# LOC_Os03g50540 (NADH-ubiquinone oxidoreductase 75 kDa subunit, mitochondrial, putative, expressed), Oryza sativa

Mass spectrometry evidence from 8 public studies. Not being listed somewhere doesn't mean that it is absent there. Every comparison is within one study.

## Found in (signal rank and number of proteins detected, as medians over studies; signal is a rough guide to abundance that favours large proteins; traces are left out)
  anther: no. 84 of 1700 (1 study)
  leaf (Oryza sativa with Magnaporthe oryzae): no. 120 of 2300 (1 study)
  shoot: no. 240 of 4300 (1 study)
  shoot (Oryza sativa with Rhizoctonia solani): no. 240 of 4300 (1 study)
  leaf: no. 440 of 2900 (5 studies, 180 to 610)

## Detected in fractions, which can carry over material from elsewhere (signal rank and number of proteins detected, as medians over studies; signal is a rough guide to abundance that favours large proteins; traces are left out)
  shoot, extracellular vesicles (Oryza sativa with Rhizoctonia solani): no. 110 of 3300 (1 study)
  shoot, extracellular vesicles: no. 160 of 3900 (1 study)
  chloroplasts, membranes: no. 79 of 440 (1 study)